Title: DUF4097 domain-containing protein (SCO5265) in Streptomyces coelicolor

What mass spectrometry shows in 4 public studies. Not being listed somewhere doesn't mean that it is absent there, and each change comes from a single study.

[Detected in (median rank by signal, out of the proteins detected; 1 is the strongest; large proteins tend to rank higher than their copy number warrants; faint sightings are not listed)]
cultured cells	#990 of 1900 (4 studies, 660 to 1400)

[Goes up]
strain 2H1I vs wild type, in Streptomyces coelicolor colonies grown on SFM agar: 1.5x (n=3)
strain 8H1B vs wild type, in Streptomyces coelicolor colonies grown on SFM agar: 2.6x (n=3)
strain 9H1B vs wild type, in Streptomyces coelicolor colonies grown on SFM agar: 2.3x (n=3)